Title: trpA Tryptophan synthase alpha chain, Rhizobium favelukesii [W6RAN4]

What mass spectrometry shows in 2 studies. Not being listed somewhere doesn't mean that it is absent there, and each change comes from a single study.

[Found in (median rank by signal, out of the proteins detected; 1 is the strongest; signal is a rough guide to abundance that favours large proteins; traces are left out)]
- cultured cells: #350 of 3300 (1 study)

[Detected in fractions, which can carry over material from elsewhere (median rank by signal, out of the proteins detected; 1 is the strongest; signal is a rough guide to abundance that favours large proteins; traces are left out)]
- cultured cells, cytosol: #350 of 1800 (1 study)
- cultured cells, membranes: #470 of 2800 (1 study)